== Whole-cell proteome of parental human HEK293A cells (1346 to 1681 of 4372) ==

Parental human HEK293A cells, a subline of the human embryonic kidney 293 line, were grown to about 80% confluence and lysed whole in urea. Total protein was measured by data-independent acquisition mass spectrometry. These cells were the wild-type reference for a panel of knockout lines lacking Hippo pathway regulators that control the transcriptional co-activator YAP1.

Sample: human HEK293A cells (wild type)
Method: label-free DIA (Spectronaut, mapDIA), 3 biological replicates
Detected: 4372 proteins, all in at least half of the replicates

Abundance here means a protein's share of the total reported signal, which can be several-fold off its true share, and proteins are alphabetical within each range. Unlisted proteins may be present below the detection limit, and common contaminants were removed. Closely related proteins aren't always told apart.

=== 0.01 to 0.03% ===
Aladin (AAAS) [Q9NRG9]; ATP-binding cassette sub-family F member 1 (ABCF1) [Q8NE71]; Abl interactor 1 (ABI1) [Q8IZP0]; Costars family protein ABRACL (ABRACL) [Q9P1F3]; Complex I assembly factor ACAD9, mitochondrial (ACAD9) [Q9H845]; Golgi resident protein GCP60 (ACBD3) [Q9H3P7]; Lysosomal acid phosphatase (ACP2) [P11117]; Long-chain-fatty-acid--CoA ligase 4 (ACSL4) [O60488].
Actin-related protein 10 (ACTR10) [Q9NZ32]; GTP:AMP phosphotransferase AK3, mitochondrial (AK3) [Q9UIJ7]; Aldehyde dehydrogenase family 16 member A1 (ALDH16A1) [Q8IZ83]; AMP deaminase 2 (AMPD2) [Q01433]; AP-1 complex subunit gamma-1 (AP1G1) [O43747]; Methylthioribulose-1-phosphate dehydratase (APIP) [Q96GX9]; Arfaptin-2 (ARFIP2) [P53365]; ADP-ribosylation factor-like protein 3 (ARL3) [P36405].
Arsenite methyltransferase (AS3MT) [Q9HBK9]; Outer mitochondrial transmembrane helix translocase (ATAD1) [Q8NBU5]; Copper transport protein ATOX1 (ATOX1) [O00244]; V-type proton ATPase subunit S1 (ATP6AP1) [Q15904]; V-type proton ATPase subunit E 1 (ATP6V1E1) [P36543]; Ataxin-2-like protein (ATXN2L) [Q8WWM7]; BAR/IMD domain-containing adapter protein 2 (BAIAP2) [Q9UQB8]; Branched-chain-amino-acid aminotransferase, mitochondrial (BCAT2) [O15382].
Ribosome biogenesis protein BRX1 homolog (BRIX1) [Q8TDN6]; UPF0696 protein C11orf68 (C11orf68) [Q9H3H3]; UPF0488 protein C8orf33 (C8orf33) [Q9H7E9]; Carbonic anhydrase 2 (CA2) [P00918]; Calpastatin (CAST) [P20810]; Caveolae-associated protein 1 (CAVIN1) [Q6NZI2]; Core-binding factor subunit beta (CBFB) [Q13951]; Coiled-coil and C2 domain-containing protein 1A (CC2D1A) [Q6P1N0].
CD276 antigen (CD276) [Q5ZPR3]; CD2-associated protein (CD2AP) [Q9Y5K6]; Cell division cycle 5-like protein (CDC5L) [Q99459]; Protein CDV3 homolog (CDV3) [Q9UKY7]; CUGBP Elav-like family member 1 (CELF1) [Q92879]; Ceramide synthase 2 (CERS2) [Q96G23]; Charged multivesicular body protein 3 (CHMP3) [Q9Y3E7]; Calcineurin B homologous protein 1 (CHP1) [Q99653].
Cold-inducible RNA-binding protein (CIRBP) [Q14011]; Putative lipid scramblase CLPTM1 (CLPTM1) [O96005]; ATP-dependent clpX-like chaperone, mitochondrial (CLPX) [O76031]; COX assembly mitochondrial protein homolog (CMC1) [Q7Z7K0]; UMP-CMP kinase (CMPK1) [P30085]; CCR4-NOT transcription complex subunit 1 (CNOT1) [A5YKK6]; Cytochrome c oxidase assembly factor 3 homolog, mitochondrial (COA3) [Q9Y2R0]; Coatomer subunit gamma-2 (COPG2) [Q9UBF2].
COP9 signalosome complex subunit 7a (COPS7A) [Q9UBW8]; Probable serine carboxypeptidase CPVL (CPVL) [Q9H3G5]; Adapter molecule crk (CRK) [P46108]; Tyrosine-protein kinase CSK (CSK) [P41240]; Cleavage stimulation factor subunit 1 (CSTF1) [Q05048]; RNA polymerase-associated protein CTR9 homolog (CTR9) [Q6PD62]; Lysosomal protective protein (CTSA) [P10619]; Cullin-2 (CUL2) [Q13617].
Cullin-3 (CUL3) [Q13618]; Cytochrome b5 (CYB5A) [P00167]; Cytoplasmic FMR1-interacting protein 2 (CYFIP2) [Q96F07]; Lariat debranching enzyme (DBR1) [Q9UK59]; Deoxycytidine kinase (DCK) [P27707]; m7GpppX diphosphatase (DCPS) [Q96C86]; Deoxycytidylate deaminase (DCTD) [P32321]; ATP-dependent RNA helicase DDX18 (DDX18) [Q9NVP1].
Probable ATP-dependent RNA helicase DDX23 (DDX23) [Q9BUQ8]; ATP-dependent RNA helicase DDX54 (DDX54) [Q8TDD1]; Density-regulated protein (DENR) [O43583]; Deoxyribose-phosphate aldolase (DERA) [Q9Y315]; ATP-dependent RNA helicase DHX30 (DHX30) [Q7L2E3]; Dynein axonemal assembly factor 5 (DNAAF5) [Q86Y56]; DnaJ homolog subfamily B member 11 (DNAJB11) [Q9UBS4]; Mitochondrial import inner membrane translocase subunit TIM14 (DNAJC19) [Q96DA6].
Dipeptidyl peptidase 3 (DPP3) [Q9NY33]; Desmoplakin (DSP) [P15924]; Cytoplasmic dynein 1 heavy chain 1 (DYNC1H1) [Q14204]; Cytoplasmic dynein 1 intermediate chain 2 (DYNC1I2) [Q13409]; Elongation factor-like GTPase 1 (EFL1) [Q7Z2Z2]; Translation initiation factor eIF2B subunit gamma (EIF2B3) [Q9NR50]; Eukaryotic translation initiation factor 4 gamma 3 (EIF4G3) [O43432]; Elongator complex protein 1 (ELP1) [O95163].
Elongator complex protein 3 (ELP3) [Q9H9T3]; ER membrane protein complex subunit 2 (EMC2) [Q15006]; Gamma-enolase (ENO2) [P09104]; Band 4.1-like protein 3 (EPB41L3) [Q9Y2J2]; Epidermal growth factor receptor substrate 15 (EPS15) [P42566]; Epidermal growth factor receptor substrate 15-like 1 (EPS15L1) [Q9UBC2]; Enhancer of rudimentary homolog (ERH) [P84090]; Erlin-2 (ERLIN2) [O94905].
Exosome complex component RRP41 (EXOSC4) [Q9NPD3]; Junctional adhesion molecule A (F11R) [Q9Y624]; Acyl-CoA (8-3)-desaturase (FADS1) [O60427]; Constitutive coactivator of PPAR-gamma-like protein 1 (FAM120A) [Q9NZB2]; Protein FAM98A (FAM98A) [Q8NCA5]; Fanconi anemia group I protein (FANCI) [Q9NVI1]; F-box only protein 22 (FBXO22) [Q8NEZ5]; Fumarate hydratase, mitochondrial (FH) [P07954].
Four and a half LIM domains protein 2 (FHL2) [Q14192]; Protein FRG1 (FRG1) [Q14331]; Galactose mutarotase (GALM) [Q96C23]; H/ACA ribonucleoprotein complex subunit 1 (GAR1) [Q9NY12]; Transcriptional repressor p66-beta (GATAD2B) [Q8WXI9]; Glutamine amidotransferase-like class 1 domain-containing protein 1 (GATD1) [Q8NB37]; Glutamate--cysteine ligase regulatory subunit (GCLM) [P48507]; Gem-associated protein 5 (GEMIN5) [Q8TEQ6].
Gamma-glutamyl hydrolase (GGH) [Q92820]; Glutaredoxin-related protein 5, mitochondrial (GLRX5) [Q86SX6]; Golgi integral membrane protein 4 (GOLIM4) [O00461]; GPI-anchor transamidase component GPAA1 (GPAA1) [O43292]; Glycerol-3-phosphate dehydrogenase, mitochondrial (GPD2) [P43304]; GPN-loop GTPase 1 (GPN1) [Q9HCN4]; Glutathione synthetase (GSS) [P48637]; General transcription factor IIF subunit 1 (GTF2F1) [P35269].
Guanylate kinase (GUK1) [Q16774]; Glycogenin-1 (GYG1) [P46976]; Histidine--tRNA ligase, cytoplasmic (HARS1) [P12081]; Hepatoma-derived growth factor-related protein 2 (HDGFL2) [Q7Z4V5]; Lymphoid-specific helicase (HELLS) [Q9NRZ9]; Beta-hexosaminidase subunit alpha (HEXA) [P06865]; Beta-hexosaminidase subunit beta (HEXB) [P07686]; Adenosine 5'-monophosphoramidase HINT3 (HINT3) [Q9NQE9].
Heme oxygenase 2 (HMOX2) [P30519]; Heterochromatin protein 1-binding protein 3 (HP1BP3) [Q5SSJ5]; HCLS1-binding protein 3 (HS1BP3) [Q53T59]; Heat shock protein beta-8 (HSPB8) [Q9UJY1]; Hsp70-binding protein 1 (HSPBP1) [Q9NZL4]; Huntingtin-interacting protein K (HYPK) [Q9NX55]; Isoleucine--tRNA ligase, mitochondrial (IARS2) [Q9NSE4]; Insulin-like growth factor 2 mRNA-binding protein 3 (IGF2BP3) [O00425].
Integrin-linked kinase-associated serine/threonine phosphatase 2C (ILKAP) [Q9H0C8]; Interleukin-1 receptor-associated kinase 1 (IRAK1) [P51617]; Immunity-related GTPase family Q protein (IRGQ) [Q8WZA9]; Isovaleryl-CoA dehydrogenase, mitochondrial (IVD) [P26440]; BTB/POZ domain-containing protein KCTD5 (KCTD5) [Q9NXV2]; Kinesin light chain 3 (KLC3) [Q6P597]; Importin subunit alpha-7 (KPNA6) [O60684]; Ragulator complex protein LAMTOR3 (LAMTOR3) [Q9UHA4].
Lamin-B2 (LMNB2) [Q03252]; Leucyl-cystinyl aminopeptidase (LNPEP) [Q9UIQ6]; Lysophospholipid acyltransferase 5 (LPCAT3) [Q6P1A2]; Lipopolysaccharide-responsive and beige-like anchor protein (LRBA) [P50851]; Leucine-rich repeat-containing protein 40 (LRRC40) [Q9H9A6]; Protein LSM14 homolog A (LSM14A) [Q8ND56]; Microtubule-associated protein 1S (MAP1S) [Q66K74]; Dual specificity mitogen-activated protein kinase kinase 1 (MAP2K1) [Q02750].
Dual specificity mitogen-activated protein kinase kinase 2 (MAP2K2) [P36507]; Dual specificity mitogen-activated protein kinase kinase 4 (MAP2K4) [P45985]; MARCKS-related protein (MARCKSL1) [P49006]; Membrane-bound acylglycerophosphatidylinositol O-acyltransferase MBOAT7 (MBOAT7) [Q96N66]; NAD-dependent malic enzyme, mitochondrial (ME2) [P23368]; Mediator of RNA polymerase II transcription subunit 20 (MED20) [Q9H944]; Methionine aminopeptidase 1 (METAP1) [P53582]; Methionine aminopeptidase 2 (METAP2) [P50579].
Mitochondrial genome maintenance exonuclease 1 (MGME1) [Q9BQP7]; Protein MIX23 (MIX23) [Q4VC31]; Corrinoid adenosyltransferase MMAB (MMAB) [Q96EY8]; Methylmalonyl-CoA mutase, mitochondrial (MMUT) [P22033]; Mannose-6-phosphate isomerase (MPI) [P34949]; 3-mercaptopyruvate sulfurtransferase (MPST) [P25325]; Large ribosomal subunit protein bL19m (MRPL19) [P49406]; Large ribosomal subunit protein bL21m (MRPL21) [Q7Z2W9].
Large ribosomal subunit protein bL27m (MRPL27) [Q9P0M9]; Large ribosomal subunit protein uL3m (MRPL3) [P09001]; Large ribosomal subunit protein mL38 (MRPL38) [Q96DV4]; Large ribosomal subunit protein mL39 (MRPL39) [Q9NYK5]; Large ribosomal subunit protein uL4m (MRPL4) [Q9BYD3]; Large ribosomal subunit protein mL41 (MRPL41) [Q8IXM3]; Small ribosomal subunit protein mS27 (MRPS27) [Q92552]; Small ribosomal subunit protein bS1m (MRPS28) [Q9Y2Q9].
Small ribosomal subunit protein uS5m (MRPS5) [P82675]; Small ribosomal subunit protein uS7m (MRPS7) [Q9Y2R9]; Cytochrome c oxidase subunit 2 (MT-CO2) [P00403]; Poly(A) RNA polymerase, mitochondrial (MTPAP) [Q9NVV4]; Metaxin-1 (MTX1) [Q13505]; Myosin-14 (MYH14) [Q7Z406]; Unconventional myosin-VI (MYO6) [Q9UM54]; N-alpha-acetyltransferase 25, NatB auxiliary subunit (NAA25) [Q14CX7].
N-alpha-acetyltransferase 50 (NAA50) [Q9GZZ1]; Condensin complex subunit 1 (NCAPD2) [Q15021]; Condensin complex subunit 3 (NCAPG) [Q9BPX3]; Neurochondrin (NCDN) [Q9UBB6]; BOS complex subunit NCLN (NCLN) [Q969V3]; Nicastrin (NCSTN) [Q92542]; Protein NDRG1 (NDRG1) [Q92597]; Protein NDRG3 (NDRG3) [Q9UGV2].
NADH dehydrogenase [ubiquinone] 1 alpha subcomplex subunit 13 (NDUFA13) [Q9P0J0]; NADH dehydrogenase [ubiquinone] 1 alpha subcomplex subunit 8 (NDUFA8) [P51970]; NADH dehydrogenase [ubiquinone] 1 alpha subcomplex assembly factor 2 (NDUFAF2) [Q8N183]; NADH dehydrogenase [ubiquinone] 1 alpha subcomplex assembly factor 3 (NDUFAF3) [Q9BU61]; NADH dehydrogenase [ubiquinone] 1 beta subcomplex subunit 10 (NDUFB10) [O96000]; NADH-ubiquinone oxidoreductase 75 kDa subunit, mitochondrial (NDUFS1) [P28331]; NADH dehydrogenase [ubiquinone] flavoprotein 2, mitochondrial (NDUFV2) [P19404]; Negative elongation factor B (NELFB) [Q8WX92].
Negative elongation factor C/D (NELFCD) [Q8IXH7]; NFU1 iron-sulfur cluster scaffold homolog, mitochondrial (NFU1) [Q9UMS0]; Protein Niban 2 (NIBAN2) [Q96TA1]; 60S ribosomal export protein NMD3 (NMD3) [Q96D46]; RNA-binding protein NOB1 (NOB1) [Q9ULX3]; Nuclear protein localization protein 4 homolog (NPLOC4) [Q8TAT6]; Neuroplastin (NPTN) [Q9Y639]; Nucleobindin-2 (NUCB2) [P80303].
NudC domain-containing protein 2 (NUDCD2) [Q8WVJ2]; Nuclear pore complex protein Nup160 (NUP160) [Q12769]; Nuclear pore membrane glycoprotein 210 (NUP210) [Q8TEM1]; Nucleoporin Nup37 (NUP37) [Q8NFH4]; Nuclear pore complex protein Nup93 (NUP93) [Q8N1F7]; Nucleoredoxin (NXN) [Q6DKJ4]; Oxysterol-binding protein 1 (OSBP) [P22059]; Poly(ADP-ribose) glycohydrolase (PARG) [Q86W56].
Alpha-parvin (PARVA) [Q9NVD7]; Phosphoenolpyruvate carboxykinase [GTP], mitochondrial (PCK2) [Q16822]; Prenylcysteine oxidase 1 (PCYOX1) [Q9UHG3]; Protein RRP5 homolog (PDCD11) [Q14690]; Programmed cell death protein 2-like (PDCD2L) [Q9BRP1]; 2',5'-phosphodiesterase 12 (PDE12) [Q6L8Q7]; Pyruvate dehydrogenase protein X component, mitochondrial (PDHX) [O00330]; PDZ and LIM domain protein 7 (PDLIM7) [Q9NR12].
Prefoldin subunit 2 (PFDN2) [Q9UHV9]; Phosphoglucomutase-1 (PGM1) [P36871]; PHD finger-like domain-containing protein 5A (PHF5A) [Q7RTV0]; PIH1 domain-containing protein 1 (PIH1D1) [Q9NWS0]; 1-phosphatidylinositol 4,5-bisphosphate phosphodiesterase gamma-1 (PLCG1) [P19174]; Phosphomevalonate kinase (PMVK) [Q15126]; Polymerase delta-interacting protein 2 (POLDIP2) [Q9Y2S7]; Polymerase delta-interacting protein 3 (POLDIP3) [Q9BY77].
DNA-directed RNA polymerases I, II, and III subunit RPABC3 (POLR2H) [P52434]; Liprin-alpha-1 (PPFIA1) [Q13136]; Protein phosphatase 1 regulatory subunit 7 (PPP1R7) [Q15435]; Protein phosphatase 3 catalytic subunit alpha (PPP3CA) [Q08209]; Serine/threonine-protein phosphatase 5 (PPP5C) [P53041]; Serine/threonine-protein phosphatase 6 catalytic subunit (PPP6C) [O00743]; Pre-mRNA-processing factor 6 (PRPF6) [O94906]; Phosphoribosyl pyrophosphate synthase-associated protein 1 (PRPSAP1) [Q14558].
Proteasome subunit beta type-3 (PSMB3) [P49720]; Prostaglandin E synthase 2 (PTGES2) [Q9H7Z7]; Phosphatidylglycerophosphatase and protein-tyrosine phosphatase 1 (PTPMT1) [Q8WUK0]; Periodic tryptophan protein 1 homolog (PWP1) [Q13610]; Glycogen phosphorylase, brain form (PYGB) [P11216]; Dihydropteridine reductase (QDPR) [P09417]; KH domain-containing RNA-binding protein QKI (QKI) [Q96PU8]; Queuine tRNA-ribosyltransferase catalytic subunit 1 (QTRT1) [Q9BXR0].
Rab11 family-interacting protein 1 (RAB11FIP1) [Q6WKZ4]; Ras-related protein Rab-13 (RAB13) [P51153]; Ras-related protein Rab-35 (RAB35) [Q15286]; Ras-related protein Rab-9A (RAB9A) [P51151]; DNA repair protein RAD50 (RAD50) [Q92878]; Ras-related protein Ral-B (RALB) [P11234]; RNA-binding protein 26 (RBM26) [Q5T8P6]; Rho-related GTP-binding protein RhoG (RHOG) [P84095].
2-iminobutanoate/2-iminopropanoate deaminase (RIDA) [P52758]; E3 ubiquitin-protein ligase RNF114 (RNF114) [Q9Y508]; E3 ubiquitin-protein ligase BRE1B (RNF40) [O75150]; Large ribosomal subunit protein eL43 (RPL37A) [P61513]; Ribonuclease P protein subunit p38 (RPP38) [P78345]; Regulation of nuclear pre-mRNA domain-containing protein 1B (RPRD1B) [Q9NQG5]; RRP12-like protein (RRP12) [Q5JTH9]; Ribosomal RNA processing protein 1 homolog B (RRP1B) [Q14684].
RNA polymerase-associated protein RTF1 homolog (RTF1) [Q92541]; Protein S100-A13 (S100A13) [Q99584]; Phosphatidylinositol-3-phosphatase SAC1 (SACM1L) [Q9NTJ5]; Deoxynucleoside triphosphate triphosphohydrolase SAMHD1 (SAMHD1) [Q9Y3Z3]; N-terminal kinase-like protein (SCYL1) [Q96KG9]; Succinate dehydrogenase [ubiquinone] iron-sulfur subunit, mitochondrial (SDHB) [P21912]; SEC23-interacting protein (SEC23IP) [Q9Y6Y8]; Translocation protein SEC62 (SEC62) [Q99442].
Nucleoporin SEH1 (SEH1L) [Q96EE3]; Septin-8 (SEPTIN8) [Q92599]; Leukocyte elastase inhibitor (SERPINB1) [P30740]; Splicing factor 3A subunit 2 (SF3A2) [Q15428]; Splicing factor 3B subunit 4 (SF3B4) [Q15427]; Sideroflexin-4 (SFXN4) [Q6P4A7]; Endophilin-B1 (SH3GLB1) [Q9Y371]; Serine hydroxymethyltransferase, cytosolic (SHMT1) [P34896].
Adenosine 3'-phospho 5'-phosphosulfate transporter 1 (SLC35B2) [Q8TB61]; Structural maintenance of chromosomes protein 3 (SMC3) [Q9UQE7]; Survival motor neuron protein (SMN1) [Q16637]; Sorting nexin-17 (SNX17) [Q15036]; Sorting nexin-3 (SNX3) [O60493]; C-Jun-amino-terminal kinase-interacting protein 4 (SPAG9) [O60271]; Serine palmitoyltransferase 1 (SPTLC1) [O15269]; Serine palmitoyltransferase 2 (SPTLC2) [O15270].
Proto-oncogene tyrosine-protein kinase Src (SRC) [P12931]; SRSF protein kinase 1 (SRPK1) [Q96SB4]; Serine/arginine-rich splicing factor 4 (SRSF4) [Q08170]; Microtubule nucleation factor SSNA1 (SSNA1) [O43805]; STAM-binding protein (STAMBP) [O95630]; Signal transducer and activator of transcription 1-alpha/beta (STAT1) [P42224]; Stromal interaction molecule 1 (STIM1) [Q13586]; Serine/threonine-protein kinase 24 (STK24) [Q9Y6E0].
Serine/threonine-protein kinase 26 (STK26) [Q9P289]; Succinate--CoA ligase [GDP-forming] subunit beta, mitochondrial (SUCLG2) [Q96I99]; Transcription elongation factor SPT4 (SUPT4H1) [P63272]; Transcription elongation factor SPT5 (SUPT5H) [O00267]; Transcription elongation factor SPT6 (SUPT6H) [Q7KZ85]; Surfeit locus protein 2 (SURF2) [Q15527]; Tax1-binding protein 3 (TAX1BP3) [O14907]; Telomere length regulation protein TEL2 homolog (TELO2) [Q9Y4R8].
Thimet oligopeptidase (THOP1) [P52888]; Mitochondrial import inner membrane translocase subunit Tim9 (TIMM9) [Q9Y5J7]; Transmembrane emp24 domain-containing protein 10 (TMED10) [P49755]; Transmembrane emp24 domain-containing protein 7 (TMED7) [Q9Y3B3]; Sigma intracellular receptor 2 (TMEM97) [Q5BJF2]; Protein disulfide-isomerase TMX3 (TMX3) [Q96JJ7]; Transportin-3 (TNPO3) [Q9Y5L0]; Toll-interacting protein (TOLLIP) [Q9H0E2].
TOM1-like protein 1 (TOM1L1) [O75674]; Tripeptidyl-peptidase 2 (TPP2) [P29144]; TNF receptor-associated factor 2 (TRAF2) [Q12933]; Trafficking protein particle complex subunit 3 (TRAPPC3) [O43617]; Pseudouridylate synthase TRUB1 (TRUB1) [Q8WWH5]; Tumor susceptibility gene 101 protein (TSG101) [Q99816]; Twinfilin-1 (TWF1) [Q12792]; Ubiquitin-conjugating enzyme E2 S (UBE2S) [Q16763].
Ubiquitin-conjugating enzyme E2 T (UBE2T) [Q9NPD8]; Ubiquilin-2 (UBQLN2) [Q9UHD9]; E3 ubiquitin-protein ligase UBR4 (UBR4) [Q5T4S7]; UBX domain-containing protein 4 (UBXN4) [Q92575]; UBX domain-containing protein 7 (UBXN7) [O94888]; UDP-glucose 6-dehydrogenase (UGDH) [O60701]; UDP-glucose:glycoprotein glucosyltransferase 1 (UGGT1) [Q9NYU2]; Cytochrome b-c1 complex subunit 7 (UQCRB) [P14927].
Cytochrome b-c1 complex subunit 6, mitochondrial (UQCRH) [P07919]; General vesicular transport factor p115 (USO1) [O60763]; Ubiquitin carboxyl-terminal hydrolase 39 (USP39) [Q53GS9]; Ubiquitin carboxyl-terminal hydrolase 47 (USP47) [Q96K76]; Vacuolar protein sorting-associated protein 29 (VPS29) [Q9UBQ0]; Vacuolar protein sorting-associated protein 4A (VPS4A) [Q9UN37]; Serine/threonine-protein kinase VRK1 (VRK1) [Q99986]; WW domain-binding protein 11 (WBP11) [Q9Y2W2].
pre-mRNA 3' end processing protein WDR33 (WDR33) [Q9C0J8]; X-ray repair cross-complementing protein 5 (XRCC5) [P13010]; Tyrosine--tRNA ligase, mitochondrial (YARS2) [Q9Y2Z4]; Zinc finger CCCH domain-containing protein 15 (ZC3H15) [Q8WU90]; Zinc finger RNA-binding protein (ZFR) [Q96KR1]; Cytoplasmic 60S subunit biogenesis factor ZNF622 (ZNF622) [Q969S3]; Zinc finger HIT domain-containing protein 2 (ZNHIT2) [Q9UHR6]; Zinc finger protein ZPR1 (ZPR1) [O75312].